NHERF2 – Na(+)/H(+) exchange regulatory cofactor NHE-RF2 in Homo sapiens (entries 1 to 219 of 659)

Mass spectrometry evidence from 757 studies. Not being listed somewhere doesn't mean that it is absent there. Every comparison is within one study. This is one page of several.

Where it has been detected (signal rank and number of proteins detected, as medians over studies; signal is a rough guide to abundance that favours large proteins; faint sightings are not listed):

glomerulus; #100 of 1400 (5 studies, 87 to 140)
glomeruli; #110 of 790 (5 studies, 14 to 120)
alveoli; #320 of 1400 (1 study)
K029A cells; #830 of 6300 (1 study)
fibroblasts (Homo sapiens with Murine respirovirus); #1000 of 7300 (1 study)
MD55A3 cells; #1100 of 7700 (1 study)
frontal lobe; #720 of 3000 (1 study)
SU.86.86 cells; #1200 of 7900 (1 study)
thyroid; #610 of 1900 (1 study)
lung; #790 of 3200 (10 studies, middle half 610 to 1300)
kidney tubules; #980 of 5000 (1 study)
SK-BR-3 cells; #940 of 4500 (2 studies, 400 to 1500)
lung alveoli; #580 of 1700 (1 study)
SNU-387 cells; #1100 of 6300 (2 studies, 1100 to 1200)
hTERT RPE-1 cells; #1200 of 7100 (3 studies, 1000 to 1700)
ECRF24 cells; #850 of 3300 (1 study)
MCF7-TR cells; #530 of 1300 (1 study)
SNU-C5 cells (Homo sapiens with Escherichia coli); #1500 of 9100 (1 study)
QH cells; #940 of 3500 (1 study)
head and neck squamous cell carcinoma tumor; #1500 of 9200 (1 study)
kidney tubulointerstitium; #1300 of 6800 (1 study)
SNU-C5 cells; #1400 of 8000 (1 study)
SW1990 cells; #1400 of 7000 (1 study)
frontal cortex; #1200 of 5500 (2 studies, 1100 to 1300)
pancreatic stellate cells; #520 of 1000 (1 study)
MCF7 and T47D cells; #1400 of 7400 (1 study)
U251 cells; #1200 of 5400 (3 studies, 880 to 1200)
spleen; #950 of 3200 (1 study)
ABC-1 cells; #1000 of 3300 (1 study)
pancreatic neuroendocrine neoplasm; #1400 of 7000 (1 study)
NBL-S cells; #1100 of 3900 (1 study)
chorionic villus; #470 of 680 (1 study)
MRC-5 cells; #1400 of 5900 (1 study)
EA.hy926 cells; #1600 of 7900 (2 studies)
subcutaneous adipose tissue; #1300 of 4800 (2 studies, 1200 to 1300)
SNU-423 cells; #1500 of 6600 (1 study)
kidney organoids; #1100 of 3800 (2 studies, 460 to 1800)
coronary artery endothelial cells; #1300 of 4700 (3 studies, 980 to 2100)
cardiac fibroblasts; #1200 of 3900 (1 study)
motor cortex; #1000 of 3000 (1 study)
bile; #840 of 2000 (2 studies, 540 to 1100)
pheochromocytoma cells; #1100 of 3600 (1 study)
MRC-5 cells (Homo sapiens with Simian adenovirus Y25 with Severe acute respiratory syndrome coronavirus 2); #1400 of 5900 (1 study)
myoblasts (Homo sapiens with Zika virus); #1100 of 3300 (1 study)
kidney; #1100 of 3400 (6 studies, 500 to 1200)
T24 cells; #1100 of 3000 (3 studies, 820 to 3000)
epithelium overlying fibroblastic foci; #980 of 2500 (1 study)
lung microvascular endothelial cells; #1300 of 4600 (1 study)
perirhinal cortex; #1400 of 4900 (1 study)
myoblasts; #1100 of 3400 (1 study)
HFF-1 cells (Homo sapiens with Human betaherpesvirus 5); #1400 of 5100 (1 study)
MFM223 and MDA-MB-231 cells; #1600 of 6900 (1 study)
TIG-3 cells; #1600 of 6700 (1 study)
honeycomb cyst airway; #1200 of 3500 (1 study)
Hs 578T cells; #1500 of 5600 (2 studies, 1400 to 1600)
left ventricle myocardium; #1100 of 2800 (1 study)
small airway; #1000 of 2600 (1 study)
pericytes (Homo sapiens with Human immunodeficiency virus 1 with Severe acute respiratory syndrome coronavirus 2); #1600 of 6500 (1 study)
foreskin fibroblasts; #1400 of 4900 (2 studies, 1400 to 1500)
metastatic tumor; #930 of 2100 (1 study)
NLF cells; #1200 of 3600 (1 study)
right atrium; #1500 of 5200 (2 studies, 1400 to 1600)
RERF-LC-KJ cells; #1200 of 3300 (1 study)
OE33 cells; #1400 of 4600 (2 studies, 580 to 2200)
BJ-5ta cells; #1700 of 6400 (1 study)
luminal progenitor cells; #1600 of 5800 (1 study)
iPSC-derived astrocytes; #1700 of 6800 (3 studies, 580 to 4100)
HFFF2 cells; #1700 of 6700 (1 study)
pericytes (Homo sapiens with Severe acute respiratory syndrome coronavirus 2); #1700 of 6500 (1 study)
TT cells; #1900 of 8100 (1 study)
entorhinal cortex; #1500 of 4800 (1 study)
MDA-MB-231 cells; #1400 of 4100 (35 studies, middle half 1100 to 1700)
kidney cortex; #1500 of 4600 (2 studies, 1300 to 1600)
liver sinusoidal endothelial cells; #1800 of 6800 (1 study)
PC-3 cells; #1800 of 6600 (8 studies, middle half 1500 to 2700)
mesenchymal stem cells; #1800 of 6800 (3 studies, 1300 to 3100)
trophoblast stem cells; #1400 of 4400 (1 study)
trigeminal ganglion; #1000 of 2300 (1 study)
hippocampus; #1400 of 4200 (3 studies, 1300 to 1700)
cerebral cortex; #1600 of 5500 (5 studies, 1500 to 2500)
nasal epithelium ALI culture (Homo sapiens with Severe acute respiratory syndrome coronavirus 2); #1500 of 4300 (1 study)
duodenum; #760 of 1200 (1 study)
giant cell tumor of bone cells; #1900 of 7000 (1 study)
PSN1 cells; #2100 of 8900 (1 study)
nasal epithelium ALI culture; #1500 of 4300 (1 study)
dermal lymphatic endothelial cells; #1500 of 4600 (1 study)
lung adenocarcinoma cells; #1900 of 7100 (2 studies, 1600 to 2200)
myotubes; #1600 of 4800 (1 study)
synovial membrane; #1900 of 7000 (1 study)
liver spheroids; #1800 of 5900 (1 study)
myocardium; #1200 of 2800 (1 study)
Flp-In T-REx 293 cells; #2100 of 8300 (1 study)
LM2 cells; #2000 of 7400 (1 study)
HCA2 fibroblasts; #1000 of 2000 (1 study)
liver; #1600 of 4800 (17 studies, middle half 1400 to 2200)
skeletal muscle; #1300 of 3100 (2 studies, 1200 to 1300)
mammary epithelial and breast cancer cell lines; #1500 of 4300 (1 study)
tumor; #1900 of 6200 (1 study)
prefrontal cortex; #2200 of 8500 (1 study)
left atrium; #1700 of 5300 (1 study)
SK-OV-3 cells; #1500 of 3900 (5 studies, 570 to 2800)
hepatocytes; #1400 of 3500 (7 studies, 940 to 1900)
bone marrow plasma cells; #1300 of 2800 (1 study)
AMO-1 cells; #1800 of 5300 (1 study)
white matter; #1400 of 3100 (4 studies, 800 to 3300)
iPSC-derived astrocytes (Homo sapiens with JC polyomavirus); #2100 of 7600 (1 study)
HPAF-II cells; #1700 of 4900 (1 study)
SUIT-2 cells; #1200 of 2500 (1 study)
AsPC-1 cells; #1600 of 4000 (3 studies, 1300 to 1900)
glioblastoma tumor; #1400 of 3100 (1 study)
lung airway cells; #960 of 1500 (1 study)
primary hepatocytes; #1800 of 5400 (2 studies, 1700 to 1900)
PEO1 cells; #2000 of 6300 (1 study)
GSC456 glioblastoma stem cells; #2100 of 7000 (1 study)
pericytes; #2000 of 6500 (1 study)
mammary xenograft tumor (Homo sapiens with Mus musculus); #2300 of 8300 (1 study)
CA1 region of hippocampus; #1800 of 5300 (1 study)
Huh7 cells (Homo sapiens with MERS coronavirus); #2100 of 6900 (1 study)
Hs 766T cells; #1300 of 2700 (1 study)
HFF-1 cells; #1700 of 4700 (4 studies, 1500 to 3500)
dermal microvascular endothelial cells; #2100 of 6700 (2 studies, 1500 to 2700)
dermal fibroblasts; #1900 of 5700 (9 studies, middle half 1700 to 2900)
PANC-1 and stellate cell co-culture; #1200 of 2200 (1 study)
GAMG cells; #2200 of 7000 (2 studies, 2000 to 2400)
melanoma tumor; #1400 of 2700 (1 study)
A549 cells (Homo sapiens with Simian adenovirus Y25 with Severe acute respiratory syndrome coronavirus 2); #2100 of 6400 (1 study)
bronchial epithelial cells (Homo sapiens with Severe acute respiratory syndrome coronavirus 2); #1900 of 5400 (1 study)
bronchoalveolar lavage fluid; #1500 of 3300 (2 studies, 490 to 2500)
metastatic pancreatic ductal adenocarcinoma tumor; #2200 of 7000 (1 study)
uterine fluid; #1300 of 2400 (1 study)
articular chondrocytes; #2300 of 7200 (1 study)
HFFF-TERT fibroblasts (Homo sapiens with Vaccinia virus); #2200 of 6900 (2 studies, 1900 to 2600)
HPNE cells; #1900 of 4900 (1 study)
A375 cells; #2100 of 6000 (13 studies, middle half 1900 to 2400)
HCCLM3 cells; #2100 of 5800 (1 study)
thyroid gland; #1800 of 4100 (2 studies, 1700 to 1900)
Hep3B2.1-7 cells; #2200 of 6600 (1 study)
naive pluripotent stem cells; #1800 of 4300 (1 study)
HFFF-TERT fibroblasts; #2300 of 6900 (2 studies, 2000 to 2600)
left ventricle; #2000 of 5000 (5 studies, 1500 to 2400)
SKOV3-IP1 cells; #2200 of 6300 (1 study)
Panc-1 cells; #2100 of 5900 (6 studies, 1400 to 3300)
A549-hACE2 cells (Homo sapiens with Severe acute respiratory syndrome coronavirus 2); #2300 of 6700 (1 study)
A549 cells (Homo sapiens with Influenza A virus); #2300 of 7100 (4 studies, 560 to 3200)
KBM-7 cells; #2400 of 7500 (1 study)
A549 cells (Homo sapiens with Influenza B virus); #2000 of 5300 (1 study)
MDA-MB-468 cells; #2300 of 6700 (3 studies, 1600 to 2300)
HT-1080 cells; #2300 of 6600 (4 studies, 1800 to 2700)
OVCAR-3 cells; #2400 of 7300 (3 studies, 1100 to 2800)
MEL202 R625G-DEG cells; #2500 of 7900 (1 study)
A549-hACE2 cells; #2300 of 6700 (1 study)
RPE1 cells; #1800 of 3800 (4 studies, 1400 to 2100)
T47D cells; #2200 of 5900 (3 studies, 1700 to 3000)
MCF-7 cells; #2100 of 5400 (25 studies, middle half 1300 to 2500)
MDA-MB-415 cells; #1800 of 4000 (1 study)
brain; #2000 of 4900 (4 studies, 1100 to 3700)
aortic smooth muscle cells; #2100 of 5300 (1 study)
HUVEC; #2300 of 6500 (5 studies, 1000 to 3900)
SW48 cells; #1700 of 3400 (1 study)
skin fibroblasts; #1900 of 4400 (5 studies, 1100 to 2600)
adrenal gland; #2400 of 6900 (2 studies, 2100 to 2800)
pancreatic cancer cell lines; #1700 of 3500 (1 study)
A1847 cells; #2000 of 4400 (1 study)
A549 cells; #2400 of 6700 (20 studies, middle half 2000 to 3000)
bronchial epithelial cells (Homo sapiens with Severe acute respiratory syndrome-related coronavirus); #2200 of 5400 (1 study)
iPSC-derived endothelial cells; #2400 of 6700 (1 study)
breast tumor; #2100 of 4700 (4 studies, 1400 to 3100)
A549 cells (Homo sapiens with Severe acute respiratory syndrome coronavirus 2); #2300 of 6000 (2 studies, 2100 to 2600)
bone marrow stromal stem cells; #1800 of 3700 (1 study)
ovarian tumor; #2600 of 7300 (3 studies, 1400 to 4300)
valve interstitial cells; #2600 of 7600 (1 study)
sensorimotor cortex; #1700 of 3200 (1 study)
high-grade glioma; #2000 of 4600 (1 study)
interventricular septum; #2200 of 5400 (1 study)
aortic endothelial cells; #2400 of 6100 (2 studies, 1300 to 3400)
Ishikawa cells; #2200 of 5400 (2 studies, 2100 to 2300)
HT-29 cells; #2600 of 7100 (6 studies, 1200 to 4000)
A375R cells; #2300 of 5600 (1 study)
kidney endothelial cells; #2800 of 8500 (1 study)
middle temporal gyrus; #1700 of 3200 (1 study)
EBC-1 cells; #2200 of 5000 (2 studies, 1200 to 3100)
placental villi; #1700 of 3200 (1 study)
endothelial cells; #2000 of 4300 (1 study)
intestine; #1400 of 2200 (1 study)
KYSE-270 cells; #2800 of 8300 (1 study)
meninges; #1700 of 3100 (1 study)
Merkel cell carcinoma xenograft tumor (Homo sapiens with Mus musculus); #3200 of 11000 (1 study)
visceral adipose tissue; #1500 of 2500 (1 study)
CFPAC-1 cells; #1500 of 2200 (2 studies, 1400 to 1500)
ME-1 cells; #2400 of 5800 (1 study)
OVCAR-8 cells; #2500 of 6300 (2 studies, 2100 to 2900)
GP2d cells; #2500 of 6200 (1 study)
lung endothelial cells; #2900 of 8500 (1 study)
muscle-tendon tissue; #1700 of 3000 (1 study)
colon cancer cells; #2500 of 6100 (1 study)
heart left ventricle; #2100 of 4300 (2 studies)
induced hepatocytes; #2400 of 5900 (1 study)
fibroblasts (Homo sapiens with Human betaherpesvirus 5); #2600 of 6900 (1 study)
LS1034 cells; #2800 of 7900 (1 study)
exocrine pancreas; #2400 of 5800 (2 studies, 1900 to 3000)
kidney tubular epithelial cells; #3100 of 9200 (1 study)
HMC3 cells; #2900 of 8100 (2 studies, 2400 to 3400)
fibroblasts; #2400 of 5700 (6 studies, 1100 to 4500)
olfactory bulb; #1700 of 2700 (1 study)
substantia nigra; #2300 of 5000 (2 studies, 2200 to 2300)
esophagus; #2200 of 4600 (4 studies, 1000 to 2900)
lentoid bodies; #3000 of 8700 (1 study)
pancreatic islets; #2200 of 4700 (3 studies, 920 to 3200)
H441 cells; #2800 of 7600 (3 studies, 1600 to 3200)
prostate tumor orthograft (Homo sapiens with Mus musculus); #1700 of 2700 (1 study)
mesangial cells; #2700 of 6800 (1 study)
HFE145 cells; #1600 of 2400 (1 study)
LS180 cells; #3400 of 11000 (1 study)
dental pulp stem cells; #2200 of 4400 (1 study)
A549 cells (Homo sapiens with Human adenovirus C serotype 5); #2500 of 5600 (1 study)
low-grade serous ovarian carcinoma cell lines; #2500 of 5500 (1 study)
RKO cells; #2800 of 7000 (5 studies, 2200 to 4000)
HepaRG cells; #1600 of 2400 (1 study)
LX-2 cells; #2900 of 7300 (2 studies, 2100 to 3600)